== INTS12 (Integrator complex subunit 12), Homo sapiens (entries 1 to 154 of 309) ==

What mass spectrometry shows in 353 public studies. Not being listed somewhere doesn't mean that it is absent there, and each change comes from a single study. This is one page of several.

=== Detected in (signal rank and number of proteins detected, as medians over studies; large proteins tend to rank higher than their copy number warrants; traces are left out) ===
  iPSC-derived midbrain progenitor cells | no. 1800 of 6700 (1 study)
  NCI-H929 cells | no. 2300 of 8500 (1 study)
  JJN-3 cells | no. 2400 of 8400 (1 study)
  OVCAR-8 cells | no. 2200 of 6600 (1 study)
  VL-17A cells | no. 2300 of 6100 (1 study)
  Kasumi-1 cells | no. 1600 of 3000 (1 study)
  Ishikawa cells | no. 2400 of 6800 (1 study)
  cancer cell lines | no. 2500 of 6900 (2 studies, 2100 to 2800)
  THP-1 macrophages (Homo sapiens with Vaccinia virus) | no. 2500 of 7200 (1 study)
  Merkel cell carcinoma xenograft tumor (Homo sapiens with Mus musculus) | no. 3200 of 11000 (1 study)
  telencephalic organoids | no. 2400 of 5900 (1 study)
  ovarian clear cell carcinoma cells | no. 2400 of 6100 (1 study)
  skin tumor | no. 2500 of 6500 (1 study)
  tumor | no. 2700 of 6200 (1 study)
  CD4+ T cells | no. 3000 of 7700 (1 study)
  MEL202 R625G-DEG cells | no. 3100 of 7900 (1 study)
  LS180 cells | no. 3600 of 11000 (1 study)
  HFFF-TERT fibroblasts (Homo sapiens with Human betaherpesvirus 5) | no. 2900 of 7000 (2 studies, 2100 to 3700)
  tumor pericytes | no. 2600 of 5600 (1 study)
  fibroblasts (Homo sapiens with Murine respirovirus) | no. 3100 of 7300 (1 study)
  KM12 cells | no. 2400 of 4300 (1 study)
  SK-MEL-28 cells | no. 3800 of 11000 (1 study)
  NALM-6 cells | no. 3300 of 8100 (1 study)
  prostate cancer cells | no. 3600 of 9600 (1 study)
  neural progenitor cells | no. 3200 of 7300 (3 studies, 1400 to 4900)
  iPSC-derived cardiomyocytes | no. 3500 of 8500 (2 studies, 2400 to 4500)
  A549-ACE2 cells (Homo sapiens with Severe acute respiratory syndrome coronavirus 2) | no. 3000 of 6300 (1 study)
  HaCaT cells (Homo sapiens with Human alphaherpesvirus 1) | no. 3100 of 6600 (1 study)
  BT-20 cells | no. 3400 of 8100 (1 study)
  melanoma cells | no. 3300 of 7400 (1 study)
  A549-ACE2 cells | no. 3100 of 6300 (1 study)
  N/TERT-1 keratinocytes | no. 3200 of 6900 (1 study)
  fibroblasts (Homo sapiens with Human betaherpesvirus 5) | no. 3200 of 6900 (1 study)
  KYSE-270 cells | no. 3600 of 8300 (1 study)
  giant cell tumor of bone cells | no. 3300 of 7000 (1 study)
  A549 cells (Homo sapiens with Influenza A virus) | no. 3700 of 8800 (2 studies, 2700 to 4700)
  SK-N-BE(2) cells | no. 3200 of 6600 (2 studies, 3000 to 3400)
  lymphoma cell lines | no. 3800 of 9100 (1 study)
  neural stem cells | no. 3600 of 8400 (2 studies, 3300 to 4000)
  HLE-B3 cells | no. 2700 of 4600 (1 study)
  T-ALL cells | no. 3500 of 7500 (1 study)
  OCI-Ly1 cells | no. 3600 of 7900 (1 study)
  AML cells | no. 2900 of 5200 (2 studies, 2800 to 3000)
  fibroblasts | no. 3500 of 7300 (3 studies, 3100 to 3800)
  U937 cells | no. 3300 of 6400 (3 studies, 2700 to 3300)
  U1 cells (Homo sapiens with Human immunodeficiency virus 1) | no. 3300 of 6400 (1 study)
  neuroblastoma cells | no. 2500 of 3800 (1 study)
  breast tumor | no. 2800 of 4600 (3 studies, 2700 to 3300)
  RC-K8 cells | no. 3600 of 7800 (1 study)
  CD34+ hematopoietic stem/progenitor cells | no. 3400 of 7000 (1 study)
  osteosarcoma cells | no. 3500 of 7100 (1 study)
  Caco-2 cells (Homo sapiens with Severe acute respiratory syndrome coronavirus 2) | no. 3500 of 7400 (1 study)
  K029A cells | no. 3400 of 6600 (1 study)
  HFFF-TERT fibroblasts | no. 3400 of 6900 (2 studies, 3400 to 3500)
  Caco-2 cells | no. 3600 of 7400 (1 study)
  SUM159PT cells | no. 3500 of 7200 (1 study)
  NLF cells | no. 2500 of 3600 (1 study)
  HAP1 cells | no. 3500 of 7200 (8 studies, middle half 3100 to 3900)
  IGROV1 cells | no. 3000 of 5200 (1 study)
  Calu-3 cells | no. 3600 of 7400 (1 study)
  THP-1 cells | no. 3200 of 5900 (8 studies, middle half 2600 to 3700)
  MV4-11 cells | no. 3500 of 7000 (4 studies, 2000 to 4500)
  A431 cells | no. 3800 of 8000 (2 studies, 3700 to 3900)
  iPSC-derived neuronal cells | no. 3700 of 7600 (1 study)
  iPSC-derived retinal pigment epithelium | no. 3700 of 7600 (1 study)
  MCF-7 cells | no. 3600 of 7300 (12 studies, middle half 3200 to 4000)
  bone marrow mesenchymal stem cells | no. 3600 of 7100 (1 study)
  cancer-associated fibroblasts | no. 3400 of 6400 (1 study)
  HCT116 cells | no. 3500 of 6700 (16 studies, middle half 3200 to 3800)
  HFFF-TERT fibroblasts (Homo sapiens with Vaccinia virus) | no. 3600 of 6900 (2 studies, 3500 to 3600)
  MCF10A cells | no. 3600 of 7200 (3 studies, 3100 to 3900)
  HL-60 cells | no. 3200 of 5600 (2 studies, 3100 to 3300)
  SK-N-BE(2) cells (Homo sapiens with Human alphaherpesvirus 3) | no. 3200 of 5600 (1 study)
  mesenchymal stem cells | no. 3700 of 7200 (2 studies, 2800 to 4600)
  SK-MEL-147 cells | no. 3900 of 8000 (1 study)
  TIG-3 cells | no. 3500 of 6700 (1 study)
  SNU-C5 cells (Homo sapiens with Escherichia coli) | no. 4100 of 9100 (1 study)
  pancreatic cancer cells | no. 2700 of 4000 (1 study)
  HT-29 cells | no. 4000 of 8300 (4 studies, 2800 to 6000)
  LM2 cells | no. 3700 of 7400 (1 study)
  MOLT-4 cells | no. 3400 of 6100 (1 study)
  SU.86.86 cells | no. 3900 of 7900 (1 study)
  NCI-H1568 cells | no. 3700 of 7200 (1 study)
  A673 cells | no. 3500 of 6300 (1 study)
  PANC-1 cells | no. 3900 of 7800 (3 studies, 3800 to 5400)
  HEK293T cells | no. 3800 of 7300 (17 studies, middle half 3000 to 4300)
  THP-1 macrophages | no. 3300 of 5600 (3 studies, 2400 to 3400)
  T cells | no. 3200 of 5100 (1 study)
  double-positive cells | no. 3400 of 5800 (1 study)
  BLM cells | no. 3900 of 7700 (1 study)
  MM.1S cells | no. 3700 of 7000 (3 studies, 2900 to 4800)
  BT-549 cells | no. 3900 of 7500 (1 study)
  LP-1 cells | no. 4000 of 8100 (1 study)
  luminal progenitor cells | no. 3400 of 5800 (1 study)
  KM12L4a cells | no. 3400 of 5600 (1 study)
  MDA-MB-468 cells | no. 4200 of 8800 (2 studies, 4000 to 4400)
  SNU-C5 cells | no. 4000 of 8000 (1 study)
  Jurkat cells | no. 3900 of 7500 (9 studies, middle half 3300 to 4200)
  NCI-H2030 cells | no. 4000 of 7900 (1 study)
  HCT-15 cells | no. 3500 of 5900 (2 studies, 3400 to 3500)
  neurons | no. 3400 of 5800 (1 study)
  TT cells | no. 4100 of 8100 (1 study)
  RKO cells | no. 3900 of 7300 (3 studies, 3400 to 4800)
  Flp-In T-REx 293 cells | no. 4200 of 8300 (1 study)
  HPAC cells | no. 3600 of 6100 (1 study)
  MDA-MB-231 cells | no. 4000 of 7700 (7 studies, 2600 to 5300)
  SH-SY5Y cells | no. 4100 of 8000 (10 studies, middle half 3600 to 4300)
  OCI-AML2 cells | no. 3100 of 4400 (1 study)
  CD4+CCR6+ T cells | no. 3300 of 5000 (1 study)
  LNCaP AI cells | no. 3800 of 6700 (1 study)
  NIH:OVCAR-3 cells | no. 3300 of 4900 (1 study)
  Panc 10.05 cells | no. 3400 of 5500 (1 study)
  HMC3 cells | no. 4200 of 8100 (2 studies, 4100 to 4200)
  induced pluripotent stem cells | no. 4100 of 7800 (8 studies, middle half 3900 to 4300)
  embryonic stem cells | no. 4200 of 8100 (4 studies, 2900 to 4800)
  ARPE-19 cells | no. 4200 of 8300 (1 study)
  HEK293 cells | no. 4000 of 7300 (20 studies, middle half 3600 to 4800)
  Flp-In 293 cells | no. 4100 of 7700 (1 study)
  THP-1 cells (Homo sapiens with Semliki Forest virus) | no. 3300 of 4900 (1 study)
  GP2d cells | no. 3700 of 6200 (1 study)
  Huh7 cells | no. 4000 of 7500 (4 studies, 3800 to 4200)
  D283 Med cells | no. 4600 of 9600 (1 study)
  1BR3-hTERT cells | no. 4000 of 7400 (1 study)
  OPM-2 cells | no. 4200 of 8100 (1 study)
  BT-474 cells | no. 4200 of 8000 (2 studies, 3700 to 4700)
  22Rv1 cells | no. 4000 of 7000 (2 studies, 3400 to 4500)
  ES-2 cells | no. 3300 of 4800 (1 study)
  293T cells (Homo sapiens with Severe acute respiratory syndrome coronavirus 2) | no. 4100 of 7600 (1 study)
  renal proximal tubular epithelial cells (Homo sapiens with BK polyomavirus) | no. 4100 of 7500 (1 study)
  LPS141 cells | no. 4300 of 8200 (1 study)
  fibroblasts (Homo sapiens with human cytomegalovirus) | no. 3800 of 6600 (1 study)
  MCF7 and T47D cells | no. 4100 of 7400 (1 study)
  dermal fibroblasts | no. 3600 of 5900 (1 study)
  urothelial cells | no. 4100 of 7500 (1 study)
  renal proximal tubular epithelial cells | no. 4100 of 7500 (1 study)
  urothelial cells (Homo sapiens with BK polyomavirus) | no. 4100 of 7500 (1 study)
  HT-1080 cells | no. 4400 of 8500 (2 studies, 4000 to 4800)
  293T cells | no. 4100 of 7600 (1 study)
  pericytes (Homo sapiens with Severe acute respiratory syndrome coronavirus 2) | no. 3800 of 6500 (1 study)
  HFFF-TERT fibroblasts (Homo sapiens with human cytomegalovirus) | no. 4100 of 7300 (1 study)
  MEG-01 cells | no. 4100 of 7400 (1 study)
  colorectal cancer organoids | no. 3800 of 6400 (1 study)
  BE(2)-C cells | no. 4100 of 7400 (1 study)
  NCI-H1975 cells | no. 4300 of 7900 (1 study)
  leukemic stem/progenitor cells | no. 4300 of 7800 (1 study)
  exocrine pancreas | no. 4000 of 6700 (1 study)
  Huh7 cells (Homo sapiens with Severe acute respiratory syndrome coronavirus 2) | no. 4200 of 7600 (1 study)
  A549 cells (Homo sapiens with Simian adenovirus Y25 with Severe acute respiratory syndrome coronavirus 2) | no. 3900 of 6400 (1 study)
  VCaP cells | no. 4100 of 7100 (1 study)
  A2780 cells | no. 4200 of 7300 (3 studies, 3100 to 4900)
  SW1463 cells | no. 4500 of 8600 (1 study)
  DLD-1 cells | no. 4700 of 9300 (2 studies, 4500 to 4900)
  A375 cells | no. 4000 of 6800 (7 studies, 1700 to 4700)
  1321N1 cells | no. 5100 of 11000 (1 study)